== BGLU25 (Probable inactive beta-glucosidase 25), Arabidopsis thaliana ==

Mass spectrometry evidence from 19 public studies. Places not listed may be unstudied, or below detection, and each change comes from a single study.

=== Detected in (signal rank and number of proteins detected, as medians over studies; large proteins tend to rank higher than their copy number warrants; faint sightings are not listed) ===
root: no. 1300 of 6600 (5 studies, 760 to 2400)
seed: no. 2000 of 7800 (1 study)
dry seed: no. 1300 of 2800 (1 study)
seedling: no. 2000 of 5800 (5 studies, 1000 to 3700)
whole plant: no. 3500 of 7700 (2 studies, 2000 to 5000)

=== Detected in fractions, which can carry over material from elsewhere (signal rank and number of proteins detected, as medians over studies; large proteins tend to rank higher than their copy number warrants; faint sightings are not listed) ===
seed, monosomes: no. 1900 of 6300 (1 study)

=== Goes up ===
leaves of mature rosette of Arabidopsis thaliana; ciaf1-1 mutant vs wild type Col-0: 1.5× (n=2)
seedlings of Arabidopsis thaliana Col-0; 150 mM NaCl for 2 days vs untreated, in Col-0: 8.6× (n=3)
12-day-old Arabidopsis thaliana seedlings; snap33-1 mutant vs wild type: 2.1× (n=3)
whole Arabidopsis thaliana plants; var1-1 mutant vs wild type, under cold stress at 12 °C: quantified only in var1 cold (n=3)
Arabidopsis thaliana Col-0 plants; carbon starvation vs control with carbon: 1.6× (n=4)
Arabidopsis thaliana Col-0 plants; nitrogen starvation vs control with nitrogen: 2.3× (n=4)
Arabidopsis thaliana plants; carbon starvation vs control with carbon, in atg5 knockout: 1.5× (n=4)
Arabidopsis thaliana plants; nitrogen starvation vs control with nitrogen, in atg5 knockout: 2.1× (n=4); this study has 2 more such comparisons